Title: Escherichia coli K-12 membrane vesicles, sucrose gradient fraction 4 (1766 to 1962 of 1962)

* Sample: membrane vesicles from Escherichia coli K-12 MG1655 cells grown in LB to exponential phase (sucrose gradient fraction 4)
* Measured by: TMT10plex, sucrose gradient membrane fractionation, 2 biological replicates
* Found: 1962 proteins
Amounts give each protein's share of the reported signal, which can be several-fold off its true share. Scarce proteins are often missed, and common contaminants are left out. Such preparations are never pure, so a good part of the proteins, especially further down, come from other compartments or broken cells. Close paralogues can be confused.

Rank,Gene,Accession,Name,Abundance (ppm),Seen in
1766,greB,P30128,Transcription elongation factor GreB,22,2/2
1767,trmB,P0A8I5,tRNA (guanine-N(7)-)-methyltransferase,22,2/2
1768,galS,P25748,HTH-type transcriptional regulator GalS,22,1/2
1769,rpoH,P0AGB3,RNA polymerase sigma factor RpoH,22,2/2
1770,hslR,P0ACG8,Heat shock protein 15,22,2/2
1771,asnC,P0ACI6,Regulatory protein AsnC,22,2/2
1772,ytfP,P0AE48,Gamma-glutamylcyclotransferase family protein YtfP,22,2/2
1773,aphA,P0AE22,Class B acid phosphatase,22,1/2
1774,yffS,P76550,Uncharacterized protein YffS,22,2/2
1775,ybeL,P0AAT9,Uncharacterized protein YbeL,22,1/2
1776,yeiP,P0A6N8,Elongation factor P-like protein,21,1/2
1777,yagE,P75682,Putative 2-dehydro-3-deoxy-D-gluconate aldolase YagE,21,2/2
1778,pdxA,P19624,4-hydroxythreonine-4-phosphate dehydrogenase,21,2/2
1779,gutQ,P17115,Arabinose 5-phosphate isomerase GutQ,21,2/2
1780,usg,P08390,USG-1 protein,21,1/2
1781,ribC,P0AFU8,Riboflavin synthase,21,2/2
1782,dcm,P0AED9,DNA-cytosine methyltransferase,21,2/2
1783,setB,P33026,Sugar efflux transporter B,21,1/2
1784,yafJ,Q47147,Putative glutamine amidotransferase YafJ,21,2/2
1785,rimM,P0A7X6,Ribosome maturation factor RimM,21,1/2
1786,ibpB,P0C058,Small heat shock protein IbpB,21,1/2
1787,mmuP,Q47689,Probable S-methylmethionine permease,21,2/2
1788,tehA,P25396,Tellurite resistance protein TehA,21,2/2
1789,fadA,P21151,3-ketoacyl-CoA thiolase FadA,21,1/2
1790,pepT,P29745,Peptidase T,20,2/2
1791,ghrA,P75913,Glyoxylate/hydroxypyruvate reductase A,20,2/2
1792,greA,P0A6W5,Transcription elongation factor GreA,20,1/2
1793,argA,P0A6C5,Amino-acid acetyltransferase,20,2/2
1794,pdeL,P21514,Cyclic di-GMP phosphodiesterase PdeL,20,1/2
1795,grxB,P0AC59,Glutaredoxin 2,20,2/2
1796,clpP,P0A6G7,ATP-dependent Clp protease proteolytic subunit,20,2/2
1797,nimT,P76242,2-nitroimidazole transporter,20,2/2
1798,ycaR,P0AAZ7,UPF0434 protein YcaR,20,1/2
1799,ulaR,P0A9W0,HTH-type transcriptional regulator UlaR,20,1/2
1800,ruvA,P0A809,Holliday junction branch migration complex subunit RuvA,20,2/2
1801,yoaA,P76257,ATP-dependent DNA helicase YoaA,20,1/2
1802,gabD,P25526,Succinate-semialdehyde dehydrogenase [NADP(+)] GabD,20,2/2
1803,hmp,P24232,Flavohemoprotein,20,1/2
1804,osmC,P0C0L2,Peroxiredoxin OsmC,20,1/2
1805,cysQ,P22255,"3'(2'),5'-bisphosphate nucleotidase CysQ",20,2/2
1806,yceM,P75931,Putative oxidoreductase YceM,19,2/2
1807,tdcF,P0AGL2,Putative reactive intermediate deaminase TdcF,19,2/2
1808,gabT,P22256,4-aminobutyrate aminotransferase GabT,19,1/2
1809,smrA,P76053,Probable DNA endonuclease SmrA,19,2/2
1810,gatB,P37188,PTS system galactitol-specific EIIB component,19,1/2
1811,argI,P04391,Ornithine carbamoyltransferase subunit I,19,2/2
1812,acrE,P24180,Multidrug export protein AcrE,19,2/2
1813,glcC,P0ACL5,Glc operon transcriptional activator,19,1/2
1814,azoR,P41407,FMN-dependent NADH:quinone oxidoreductase,19,2/2
1815,tsuA,P33015,Thiosulfate transporter TsuA,19,2/2
1816,yjiR,P39389,Uncharacterized HTH-type transcriptional regulator YjiR,19,2/2
1817,yohF,P33368,Uncharacterized oxidoreductase YohF,19,2/2
1818,yieP,P31475,Uncharacterized HTH-type transcriptional regulator YieP,19,1/2
1819,ybiB,P30177,Uncharacterized protein YbiB,18,2/2
1820,gshB,P04425,Glutathione synthetase,18,2/2
1821,intF,P71298,Prophage integrase IntF,18,1/2
1822,iclR,P16528,Transcriptional repressor IclR,18,2/2
1823,cohE,P75974,Prophage repressor CohE,18,2/2
1824,fklB,P0A9L3,FKBP-type 22 kDa peptidyl-prolyl cis-trans isomerase,18,1/2
1825,xylR,P0ACI3,Xylose operon regulatory protein,18,2/2
1826,dsdC,P46068,HTH-type transcriptional regulator DsdC,18,2/2
1827,menC,P29208,o-succinylbenzoate synthase,18,2/2
1828,ybjN,P0AAY6,Uncharacterized protein YbjN,18,1/2
1829,pgaA,P69434,"Poly-beta-1,6-N-acetyl-D-glucosamine export protein",18,2/2
1830,diaA,P66817,DnaA initiator-associating protein DiaA,18,2/2
1831,ycfH,P0AFQ7,Uncharacterized metal-dependent hydrolase YcfH,17,1/2
1832,mtfA,P76346,Mlc titration factor A,17,1/2
1833,ybaE,P46890,Uncharacterized protein YbaE,17,2/2
1834,ubiH,P25534,2-octaprenyl-6-methoxyphenol hydroxylase,17,2/2
1835,smrB,P0A8B2,Ribosome rescue factor SmrB,17,2/2
1836,ispU,P60472,"Ditrans,polycis-undecaprenyl-diphosphate synthase ((2E,6E)-farnesyl-diphosphate specific)",17,1/2
1837,apaG,P62672,Protein ApaG,17,2/2
1838,metF,P0AEZ1,"5,10-methylenetetrahydrofolate reductase",17,2/2
1839,tsaE,P0AF67,tRNA threonylcarbamoyladenosine biosynthesis protein TsaE,17,2/2
1840,pxpC,P75745,5-oxoprolinase subunit C,17,2/2
1841,fimD,P30130,Outer membrane usher protein FimD,17,2/2
1842,narP,P31802,Nitrate/nitrite response regulator protein NarP,16,2/2
1843,pitB,P43676,Low-affinity inorganic phosphate transporter PitB,16,1/2
1844,rfaH,P0AFW0,Transcription antitermination protein RfaH,16,2/2
1845,trpC,P00909,Tryptophan biosynthesis protein TrpCF,16,1/2
1846,mdtG,P25744,Multidrug resistance protein MdtG,16,1/2
1847,asd,P0A9Q9,Aspartate-semialdehyde dehydrogenase,16,1/2
1848,ushA,P07024,Protein UshA,16,2/2
1849,xthA,P09030,Exodeoxyribonuclease III,16,1/2
1850,decR,P0ACJ5,DNA-binding transcriptional activator DecR,16,2/2
1851,yfgH,P65290,Uncharacterized lipoprotein YfgH,16,2/2
1852,modE,P0A9G8,DNA-binding transcriptional dual regulator ModE,16,2/2
1853,yiiG,P32151,Uncharacterized protein YiiG,16,2/2
1854,ais,P45565,Lipopolysaccharide core heptose(II)-phosphate phosphatase,16,1/2
1855,xerD,P0A8P8,Tyrosine recombinase XerD,16,1/2
1856,ilvN,P0ADF8,Acetolactate synthase isozyme 1 small subunit,15,1/2
1857,purR,P0ACP7,HTH-type transcriptional repressor PurR,15,2/2
1858,mdtL,P31462,Multidrug resistance protein MdtL,15,1/2
1859,yqeC,Q46809,Uncharacterized protein YqeC,15,1/2
1860,hisF,P60664,Imidazole glycerol phosphate synthase subunit HisF,15,1/2
1861,yaaA,P0A8I3,DNA-binding and peroxide stress resistance protein YaaA,15,1/2
1862,gpsA,P0A6S7,Glycerol-3-phosphate dehydrogenase [NAD(P)+],15,2/2
1863,prkB,P0AEX5,Probable phosphoribulokinase,15,2/2
1864,yehS,P33355,Uncharacterized protein YehS,15,1/2
1865,dapA,P0A6L2,4-hydroxy-tetrahydrodipicolinate synthase,15,2/2
1866,mobA,P32173,Molybdenum cofactor guanylyltransferase,15,2/2
1867,gmk,P60546,Guanylate kinase,14,2/2
1868,pfkB,P06999,ATP-dependent 6-phosphofructokinase isozyme 2,14,1/2
1869,yeaD,P39173,Putative glucose-6-phosphate 1-epimerase,14,2/2
1870,cpdB,P08331,"2',3'-cyclic-nucleotide 2'-phosphodiesterase/3'-nucleotidase",14,1/2
1871,mak,P23917,Fructokinase,14,1/2
1872,idnO,P0A9P9,5-keto-D-gluconate 5-reductase,14,2/2
1873,hipA,P23874,Serine/threonine-protein kinase toxin HipA,14,2/2
1874,ycgB,P29013,Uncharacterized protein YcgB,14,2/2
1875,rlmA,P36999,23S rRNA (guanine(745)-N(1))-methyltransferase,14,1/2
1876,folX,P0AC19,Dihydroneopterin triphosphate 2'-epimerase,14,1/2
1877,lspA,P00804,Lipoprotein signal peptidase,14,2/2
1878,ygfA,P0AC28,5-formyltetrahydrofolate cyclo-ligase,14,2/2
1879,bglA,Q46829,6-phospho-beta-glucosidase BglA,14,2/2
1880,ypeA,P76539,Acetyltransferase YpeA,13,1/2
1881,ridA,P0AF93,2-iminobutanoate/2-iminopropanoate deaminase,13,1/2
1882,srlR,P15082,Glucitol operon repressor,13,2/2
1883,ghrB,P37666,Glyoxylate/hydroxypyruvate reductase B,13,1/2
1884,rnhA,P0A7Y4,Ribonuclease HI,13,2/2
1885,hemB,P0ACB2,Delta-aminolevulinic acid dehydratase,13,1/2
1886,nrfD,P32709,Protein NrfD,13,2/2
1887,dacD,P33013,D-alanyl-D-alanine carboxypeptidase DacD,13,1/2
1888,dosC,P0AA89,Diguanylate cyclase DosC,12,2/2
1889,yhhS,P37621,Uncharacterized MFS-type transporter YhhS,12,2/2
1890,ppiA,P0AFL3,Peptidyl-prolyl cis-trans isomerase A,12,1/2
1891,anmK,P77570,Anhydro-N-acetylmuramic acid kinase,12,1/2
1892,yciT,P76034,Uncharacterized HTH-type transcriptional regulator YciT,12,2/2
1893,msrA,P0A744,Peptide methionine sulfoxide reductase MsrA,12,1/2
1894,pgaB,P75906,"Poly-beta-1,6-N-acetyl-D-glucosamine N-deacetylase",12,1/2
1895,mazG,P0AEY3,Nucleoside triphosphate pyrophosphohydrolase,12,2/2
1896,insG,P03835,Transposase InsG for insertion sequence element IS4,12,2/2
1897,dmlA,P76251,D-malate dehydrogenase [decarboxylating],12,2/2
1898,trg,P05704,Methyl-accepting chemotaxis protein III,12,1/2
1899,yegS,P76407,Lipid kinase YegS,12,2/2
1900,nnr,P31806,Bifunctional NAD(P)H-hydrate repair enzyme Nnr,12,2/2
1901,kdsD,P45395,Arabinose 5-phosphate isomerase KdsD,11,1/2
1902,yecR,P76308,Uncharacterized protein YecR,11,2/2
1903,yafP,Q47158,Uncharacterized N-acetyltransferase YafP,11,1/2
1904,argE,P23908,Acetylornithine deacetylase,11,1/2
1905,qseB,P52076,Transcriptional regulatory protein QseB,11,1/2
1906,hisH,P60595,Imidazole glycerol phosphate synthase subunit HisH,11,1/2
1907,metR,P0A9F9,HTH-type transcriptional regulator MetR,11,2/2
1908,trpA,P0A877,Tryptophan synthase alpha chain,11,1/2
1909,ftnB,P0A9A2,Bacterial non-heme ferritin-like protein,11,2/2
1910,deoR,P0ACK5,Deoxyribose operon repressor,11,2/2
1911,glcB,P37330,Malate synthase G,10,2/2
1912,ypfH,P76561,Esterase YpfH,10,1/2
1913,motB,P0AF06,Motility protein B,10,1/2
1914,exoX,P0AEK0,Exodeoxyribonuclease 10,10,1/2
1915,nhaR,P0A9G2,Transcriptional activator protein NhaR,9.7,2/2
1916,bglH,P26218,Cryptic outer membrane porin BglH,9.7,1/2
1917,glnE,P30870,Bifunctional glutamine synthetase adenylyltransferase/adenylyl-removing enzyme,9.4,1/2
1918,rdsA,P37631,Ribosomal RNA dihydrouridine synthase,9.3,2/2
1919,ycbX,P75863,Uncharacterized protein YcbX,9.3,2/2
1920,yfiL,P11289,Uncharacterized protein YfiL,9.2,1/2
1921,galR,P03024,HTH-type transcriptional regulator GalR,9.1,1/2
1922,nudB,P0AFC0,Dihydroneopterin triphosphate diphosphatase,9.1,2/2
1923,pgrR,P77333,HTH-type transcriptional regulator PgrR,9,1/2
1924,nfsB,P38489,Oxygen-insensitive NAD(P)H nitroreductase,9,2/2
1925,nudK,P37128,GDP-mannose pyrophosphatase,8.9,1/2
1926,sufD,P77689,Iron-sulfur cluster assembly protein SufD,8.9,2/2
1927,yjeJ,P39279,Uncharacterized protein YjeJ,8.8,1/2
1928,mutY,P17802,Adenine DNA glycosylase,8.8,2/2
1929,fldA,P61949,Flavodoxin 1,8.7,1/2
1930,gppA,P25552,"Guanosine-5'-triphosphate,3'-diphosphate pyrophosphatase",8.2,1/2
1931,hha,P0ACE3,Hemolysin expression-modulating protein Hha,8.2,2/2
1932,dhaR,P76016,PTS-dependent dihydroxyacetone kinase operon regulatory protein,8.2,1/2
1933,bioH,P13001,Pimeloyl-[acyl-carrier protein] methyl ester esterase,8.1,1/2
1934,tdk,P23331,Thymidine kinase,8,2/2
1935,cho,P76213,Excinuclease cho,7.9,2/2
1936,dgt,P15723,Deoxyguanosinetriphosphate triphosphohydrolase,7.9,2/2
1937,ilvD,P05791,Dihydroxy-acid dehydratase,7.9,1/2
1938,rimL,P13857,Ribosomal-protein-serine acetyltransferase,7.8,2/2
1939,yibT,Q2M7R5,Uncharacterized protein YibT,7.8,2/2
1940,fimC,P31697,Chaperone protein FimC,7.7,1/2
1941,gloC,P75849,Hydroxyacylglutathione hydrolase GloC,7.6,1/2
1942,yeiQ,P33029,Uncharacterized oxidoreductase YeiQ,7.5,2/2
1943,selU,P33667,tRNA 2-selenouridine synthase,7.4,2/2
1944,talA,P0A867,Transaldolase A,7.3,2/2
1945,hybE,P0AAN1,Hydrogenase-2 operon protein HybE,7.1,1/2
1946,ulaD,P39304,3-keto-L-gulonate-6-phosphate decarboxylase UlaD,6.9,1/2
1947,scpB,P52045,Methylmalonyl-CoA decarboxylase,6.5,1/2
1948,cheA,P07363,Chemotaxis protein CheA,6.2,1/2
1949,yfiC,P31825,tRNA1(Val) (adenine(37)-N6)-methyltransferase,6.2,1/2
1950,casC,Q46899,CRISPR system Cascade subunit CasC,6.2,1/2
1951,pepP,P15034,Xaa-Pro aminopeptidase,5.7,1/2
1952,edd,P0ADF6,Phosphogluconate dehydratase,5.7,1/2
1953,puuA,P78061,Gamma-glutamylputrescine synthetase PuuA,5.6,1/2
1954,purF,P0AG16,Amidophosphoribosyltransferase,5.4,1/2
1955,fdhF,P07658,Formate dehydrogenase H,5,1/2
1956,fhlA,P19323,Formate hydrogenlyase transcriptional activator FhlA,4.8,1/2
1957,chiP,P75733,Chitoporin,4.8,2/2
1958,ogt,P0AFH0,Methylated-DNA--protein-cysteine methyltransferase,4.7,2/2
1959,yjjW,P39409,Putative glycyl-radical enzyme activating enzyme YjjW,4.6,1/2
1960,yecM,P52007,Protein YecM,3,1/2
1961,dusC,P33371,tRNA-dihydrouridine(16) synthase,1.9,1/2
1962,recB,P08394,RecBCD enzyme subunit RecB,1.9,1/2